Tb927.8.4580 Basal body protein, Trypanosoma brucei [Tb927.8.4580:mRNA-p1]

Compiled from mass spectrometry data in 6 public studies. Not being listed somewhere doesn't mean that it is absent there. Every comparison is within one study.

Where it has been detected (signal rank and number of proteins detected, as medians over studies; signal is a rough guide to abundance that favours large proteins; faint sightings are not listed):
- bloodstream form	no. 450 of 3900 (1 study)
- cultured cells	no. 820 of 3700 (4 studies, 450 to 1000)

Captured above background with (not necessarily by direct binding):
- TbVPS23 pull-down vs untagged control pull-down [anti-GFP pull-downs from cryomilled Trypanosoma brucei cells]: 8.8-fold (n=2)